Xenopus tropicalis Reticulon (rtn4)

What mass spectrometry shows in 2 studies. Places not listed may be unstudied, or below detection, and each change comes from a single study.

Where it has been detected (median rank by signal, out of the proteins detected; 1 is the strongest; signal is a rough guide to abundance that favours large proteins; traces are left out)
• embryo [rank 260 of 1900 (1 study)]
• toe tip with claw [rank 650 of 2100 (1 study)]
• toe tip [rank 800 of 2300 (1 study)]
• back skin [rank 1100 of 2100 (1 study)]

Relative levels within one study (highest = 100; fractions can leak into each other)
• toe tip with claw 100, toe tip 57, back skin 37

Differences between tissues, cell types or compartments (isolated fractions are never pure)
• clawed inner toe tips vs back skin — Xenopus tropicalis — 2.7-fold higher (n=3)